**Os12g0615400 – 2-methyl-6-phytyl-1,4-hydroquinone methyltransferase 2, chloroplastic, Oryza sativa**

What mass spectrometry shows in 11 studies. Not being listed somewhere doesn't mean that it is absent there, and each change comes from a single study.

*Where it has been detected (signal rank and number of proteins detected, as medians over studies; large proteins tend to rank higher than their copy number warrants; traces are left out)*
  leaf (Oryza sativa with Magnaporthe oryzae)	no. 130 of 2300 (1 study)
  shoot	no. 530 of 4300 (1 study)
  leaf	no. 670 of 6200 (7 studies, 130 to 1700)
  shoot (Oryza sativa with Rhizoctonia solani)	no. 590 of 4300 (1 study)
  seed	no. 1100 of 6000 (1 study)
  seedling	no. 1100 of 4200 (1 study)

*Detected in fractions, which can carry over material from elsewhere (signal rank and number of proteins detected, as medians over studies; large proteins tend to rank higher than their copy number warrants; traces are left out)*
  chloroplasts, membranes	no. 96 of 440 (1 study)
  leaf, plasma membrane	no. 560 of 2000 (1 study)
  shoot, extracellular vesicles	no. 800 of 3900 (1 study)
  shoot, extracellular vesicles (Oryza sativa with Rhizoctonia solani)	no. 730 of 3300 (1 study)

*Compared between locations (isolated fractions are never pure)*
  seed vs leaf, in Oryza sativa: 1.7-fold higher (n=3)